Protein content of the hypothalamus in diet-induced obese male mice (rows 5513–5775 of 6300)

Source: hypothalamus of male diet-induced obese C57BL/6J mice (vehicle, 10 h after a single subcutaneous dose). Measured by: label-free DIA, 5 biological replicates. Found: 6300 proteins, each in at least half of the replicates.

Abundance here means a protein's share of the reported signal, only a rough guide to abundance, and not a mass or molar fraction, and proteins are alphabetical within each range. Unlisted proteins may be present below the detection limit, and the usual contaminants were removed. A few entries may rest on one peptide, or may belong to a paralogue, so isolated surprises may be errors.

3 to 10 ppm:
0610009B22Rik, MCG6979, isoform CRA_a
Abca2, ATP-binding cassette sub-family A member 2
Acsl4, Long-chain-fatty-acid--CoA ligase 4
Acss3, Acyl-CoA synthetase short-chain family member 3, mitochondrial
Adam17, Disintegrin and metalloproteinase domain-containing protein 17
Adgrl2, Adhesion G protein-coupled receptor L2
Adora1, Adenosine receptor A1
Aif1l, Allograft inflammatory factor 1-like
Aig1, Androgen-induced gene 1 protein
Ajap1, Adherens junction-associated protein 1
Amotl1, Angiomotin-like protein 1
Amz2, Archaemetzincin-2
Ankrd28, Serine/threonine-protein phosphatase 6 regulatory ankyrin repeat subunit A
Ano6, Anoctamin-6
Anxa11, Annexin A11
Apbb2, Amyloid beta precursor protein binding family B member 2
Apcs, Serum amyloid P-component
Arap2, Arf-GAP with Rho-GAP domain, ANK repeat and PH domain-containing protein 2
Arg1, Arginase-1
Arl8a, ADP-ribosylation factor-like protein 8A
Arrdc1, Arrestin domain-containing protein 1
Arsg, Arylsulfatase G
Atp11a, Phospholipid-transporting ATPase IH
Atp7a, Copper-transporting ATPase 1
B3glct, Beta-1,3-glucosyltransferase
Baz1b, Tyrosine-protein kinase BAZ1B
Bbs2, BBSome complex member BBS2
Bdh2, Dehydrogenase/reductase SDR family member 6
Bdnf, Neurotrophic factor BDNF precursor form
Bicd1, Protein bicaudal D homolog 1
Bltp2, Bridge-like lipid transfer protein family member 2
C5, Complement C5
Cachd1, VWFA and cache domain-containing protein 1
Cacng2, Voltage-dependent calcium channel gamma-2 subunit
Cacng7, Voltage-dependent calcium channel gamma-7 subunit
Cacul1, CDK2-associated and cullin domain-containing protein 1
Cand2, Cullin-associated NEDD8-dissociated protein 2
Cant1, Soluble calcium-activated nucleotidase 1
Casd1, N-acetylneuraminate (7)9-O-acetyltransferase
Ccdc141, Coiled-coil domain-containing protein 141
Ccdc50, Coiled-coil domain-containing protein 50
Ccp110, Centriolar coiled-coil protein of 110 kDa
Cd1d1, Antigen-presenting glycoprotein CD1d1
Cdadc1, Cytidine and dCMP deaminase domain-containing protein 1
Cdc73, Parafibromin
Celf3, CUGBP Elav-like family member 3
Cers4, Ceramide synthase 4
Ces3a/Ces3b, Carboxylesterase 3A
Cfp, Properdin
Cgn, Isoform of P59242, Cingulin
Chd3, Protein Chd3
Chn2, Isoform of Q80XD1, Beta-chimaerin
Chrm3, Muscarinic acetylcholine receptor M3
Ciao3, Cytosolic iron-sulfur assembly component 3
Cnn1, Calponin-1
Cnot10, CCR4-NOT transcription complex subunit 10
Cobll1, Cordon-bleu protein-like 1
Cops7b, COP9 signalosome complex subunit 7b
Cox11, Cytochrome c oxidase assembly protein COX11, mitochondrial
Cox8a, Cytochrome c oxidase subunit 8A, mitochondrial
Cpeb4, Cytoplasmic polyadenylation element-binding protein 4
Cpq, Carboxypeptidase Q
Cx3cl1, Fractalkine
Dcaf5, DDB1- and CUL4-associated factor 5
Dcaf6, DDB1- and CUL4-associated factor 6
Dcxr, L-xylulose reductase
Ddx20, Probable ATP-dependent RNA helicase DDX20
Ddx24, ATP-dependent RNA helicase DDX24
Dgcr2, Integral membrane protein DGCR2/IDD
Dido1, Death-inducer obliterator 1
Dop1a, Protein DOP1A
Dph1, 2-(3-amino-3-carboxypropyl)histidine synthase subunit 1
Dzip3, E3 ubiquitin-protein ligase DZIP3
Ears2, Nondiscriminating glutamyl-tRNA synthetase EARS2, mitochondrial
Echdc2, Enoyl-CoA hydratase domain-containing protein 2, mitochondrial
Eif2b2, Translation initiation factor eIF2B subunit beta
Engase, Cytosolic endo-beta-N-acetylglucosaminidase
Enpp1, Ectonucleotide pyrophosphatase/phosphodiesterase family member 1
Eogt, EGF domain-specific O-linked N-acetylglucosamine transferase
Ercc1, DNA excision repair protein ERCC-1
Esyt3, Extended synaptotagmin-3
Exosc10, Exosome complex component 10
Exosc7, Exosome complex exonuclease RRP42
Fam107b, Protein FAM107B
Fam110b, Protein FAM110B
Fbln5, Fibulin-5
Fbxo4, F-box only protein 4
Fbxw17, Fbxw17 protein
Fetub, Fetuin-B
Fhip1b, FHF complex subunit HOOK-interacting protein 1B
Flrt2, Leucine-rich repeat transmembrane protein FLRT2
Fundc1, FUN14 domain-containing protein 1
Gdap2, Ganglioside-induced differentiation-associated protein 2
Gfm2, Ribosome-releasing factor 2, mitochondrial
Gldc, Glycine dehydrogenase (decarboxylating), mitochondrial
Glra1, Glycine receptor subunit alpha-1
Glra3, Glycine receptor subunit alpha-3
Glrx, Glutaredoxin-1
Glrx2, Glutaredoxin-2, mitochondrial
Gm17455, Predicted gene, 17455
Gorasp1, Golgi reassembly-stacking protein 1
Gpc3, Glypican-3
Gpr137c, G protein-coupled receptor 137C
Gramd1a, Protein Aster-A
Grm4, Metabotropic glutamate receptor 4
Gtf2f1, General transcription factor IIF subunit 1
Hcls1, Hematopoietic lineage cell-specific protein
Hcn3, Potassium/sodium hyperpolarization-activated cyclic nucleotide-gated channel 3
Hddc3, Guanosine-3',5'-bis(diphosphate) 3'-pyrophosphohydrolase MESH1
Herc3, Hect domain and RLD 3
Hook1, Protein Hook homolog 1
Hrh1, Histamine H1 receptor
Ica1l, Islet cell autoantigen 1-like protein
Ift43, Intraflagellar transport protein 43 homolog
Igf1r, Insulin-like growth factor 1 receptor
Igf2r, Cation-independent mannose-6-phosphate receptor
Ikbkb, Inhibitor of nuclear factor kappa-B kinase subunit beta
Il18, Interleukin-18
Il6st, Interleukin-6 receptor subunit beta
Inhca, Inhibitor of carbonic anhydrase
Ipo13, Importin-13
Itga1, Integrin alpha-1
Itpka, Inositol-trisphosphate 3-kinase A
Itpr2, Inositol 1,4,5-trisphosphate-gated calcium channel ITPR2
Iws1, Protein IWS1 homolog
Jam2, Junctional adhesion molecule B
Kcnc4, Voltage-gated potassium channel KCNC4
Larp4b, La-related protein 4B
Lbr, Delta(14)-sterol reductase LBR
Leprotl1, Leptin receptor overlapping transcript-like 1
Lgals9, Galectin-9
Lpar1, Lysophosphatidic acid receptor 1
Lsp1, Lymphocyte-specific protein 1
Map3k10, Mitogen-activated protein kinase kinase kinase 10
Mapk8ip1, C-Jun-amino-terminal kinase-interacting protein 1
Mark4, MAP/microtubule affinity-regulating kinase 4
Max, Protein max
Mb, Myoglobin
Mcoln1, Mucolipin-1
Mrpl21, Large ribosomal subunit protein bL21m
Mrpl27, Large ribosomal subunit protein bL27m
Mrpl30, Large ribosomal subunit protein uL30m
Mrps18a, Large ribosomal subunit protein mL66
Msh6, DNA mismatch repair protein Msh6
Msl1, Male-specific lethal 1 homolog
Mtif2, Translation initiation factor IF-2, mitochondrial
Mtif3, Translation initiation factor IF-3, mitochondrial
Mtpap, Poly(A) RNA polymerase, mitochondrial
Mtss1, Protein MTSS 1
Mtus2, Microtubule-associated tumor suppressor candidate 2 homolog
Myof, Myoferlin
Myrip, Rab effector MyRIP
Naa25, N-alpha-acetyltransferase 25, NatB auxiliary subunit
Ncf2, Neutrophil cytosol factor 2
Nfx1, Transcriptional repressor NF-X1
Noc2l, Isoform of Q9WV70, Nucleolar complex protein 2 homolog
Nol9, Polynucleotide 5'-hydroxyl-kinase NOL9
Nos1ap, Carboxyl-terminal PDZ ligand of neuronal nitric oxide synthase protein
Nr2f2/Nr2f1, COUP transcription factor 2
Nrip3, Nuclear receptor-interacting protein 3
Odf2l, Isoform of Q9D478, Outer dense fiber protein 2-like
Otud7a, OTU domain-containing protein 7A
Palld, Palladin
Pcbp4, Poly(rC)-binding protein 4
Pcdhga7, Protein Pcdhga7
Pcdhgc3, Protein Pcdhgc3
Pdcd2, Programmed cell death protein 2
Pdlim7, PDZ and LIM domain protein 7
Pex1, Peroxisomal ATPase PEX1
Pglyrp2, N-acetylmuramoyl-L-alanine amidase
Phactr2, Isoform of B1AVP0, Phosphatase and actin regulator
Phykpl, 5-phosphohydroxy-L-lysine phospho-lyase
Pik3ip1, Phosphoinositide-3-kinase-interacting protein 1
Pip5k1a, Phosphatidylinositol 4-phosphate 5-kinase type-1 alpha
Pipox, Peroxisomal sarcosine oxidase
Plekhd1, Pleckstrin homology domain-containing family D member 1
Plxdc2, Plexin domain-containing protein 2
Plxna2, Plexin-A2
Polr2j, DNA-directed RNA polymerase II subunit RPB11
Ppcdc, Phosphopantothenoylcysteine decarboxylase
Prmt2, Protein arginine N-methyltransferase 2
Psen1/Psen2, Presenilin-1
Ptar1, Protein Ptar1
Ptgfrn, Prostaglandin F2 receptor negative regulator
Ptgis, Prostacyclin synthase
Ptprj, Receptor-type tyrosine-protein phosphatase eta
Ptpro, Receptor-type tyrosine-protein phosphatase O
Pxn, Paxillin
Q9CWB7, Glutaredoxin-like protein C5orf63 homolog
Rab33a, Ras-related protein Rab-33A
Rabggtb, Geranylgeranyl transferase type-2 subunit beta
Rfc2, Replication factor C subunit 2
Rnf128, E3 ubiquitin-protein ligase RNF128
Rnf150, RING finger protein 150
Rnf34, E3 ubiquitin-protein ligase RNF34
Rpgr, X-linked retinitis pigmentosa GTPase regulator
Rps6ka4, Ribosomal protein S6 kinase alpha-4
Rrp1, Ribosomal RNA processing protein 1 homolog A
Rspry1, RING finger and SPRY domain-containing protein 1
Rtl1, Retrotransposon-like protein 1
Sall2, Isoform of Q9QX96, Sal-like protein 2
Scaf1, Splicing factor, arginine/serine-rich 19
Sco1, Protein SCO1 homolog, mitochondrial
Selenok, Selenoprotein K
Sh2d3c, SH2 domain-containing protein 3C
Shisa7, Protein shisa-7
Sin3a, Paired amphipathic helix protein Sin3a
Slc18a3, Vesicular acetylcholine transporter
Slc24a4, Sodium/potassium/calcium exchanger 4
Slc25a26, Mitochondrial S-adenosylmethionine carrier protein
Slc25a29, Mitochondrial basic amino acids transporter
Slc5a6, Sodium-dependent multivitamin transporter
Smad5, Mothers against decapentaplegic homolog 5
Smchd1, Structural maintenance of chromosomes flexible hinge domain-containing protein 1
Smg7, Nonsense-mediated mRNA decay factor SMG7
Smndc1, Survival of motor neuron-related-splicing factor 30
Snrpf, Small nuclear ribonucleoprotein F
Snx13, Sorting nexin-13
Snx9, Sorting nexin-9
Sorcs3, VPS10 domain-containing receptor SorCS3
Spin1, Spindlin-1
Srsf9, Serine/arginine-rich splicing factor 9
Srxn1, Sulfiredoxin-1
Ssh1, Protein phosphatase Slingshot homolog 1
Sstr2, Somatostatin receptor type 2
Stat2, Signal transducer and activator of transcription 2
Stn1, CST complex subunit STN1
Supt6h, Transcription elongation factor SPT6
Szrd1, SUZ RNA-binding domain-containing
Tbc1d10a, TBC1 domain family member 10A
Tbc1d8b, TBC1 domain family member 8B
Tefm, Transcription elongation factor, mitochondrial
Tfcp2, Alpha-globin transcription factor CP2
Tgfbi, Transforming growth factor-beta-induced protein ig-h3
Thra, Thyroid hormone receptor alpha
Tmcc2, Transmembrane and coiled-coil domains protein 2
Tmod1, Tropomodulin-1
Tmtc3, Protein O-mannosyl-transferase TMTC3
Tor3a, Torsin-3A
Trmt2a, tRNA (uracil-5-)-methyltransferase homolog A
Ttc4, Tetratricopeptide repeat protein 4
Ttc5, Tetratricopeptide repeat protein 5
Ube3b, Ubiquitin-protein ligase E3B
Ubr2, E3 ubiquitin-protein ligase UBR2
Ulk2, Serine/threonine-protein kinase ULK2
Unc13c, Protein unc-13 homolog C
Unc5b, Netrin receptor UNC5B
Uqcc5, Ubiquinol-cytochrome c reductase complex assembly factor 5
Vamp8, Vesicle-associated membrane protein 8
Vrk1, Serine/threonine-protein kinase VRK1
Wwc1, Protein KIBRA
Wwp2, NEDD4-like E3 ubiquitin-protein ligase WWP2
Xpo6, Exportin-6
Xrn2, 5'-3' exoribonuclease 2
Ythdf3, YTH domain-containing family protein 3
Zc3h18, Zinc finger CCCH domain-containing protein 18
Zc3h4, Zinc finger CCCH domain-containing protein 4
Zfp37, Zinc finger protein 37
Zfp941, Protein Zfp941
Zfyve19, Abscission/NoCut checkpoint regulator
Zmym4, Zinc finger MYM-type protein 4
Zng1, Zinc-regulated GTPase metalloprotein activator 1
Zscan26, Zinc finger and SCAN domain-containing protein 26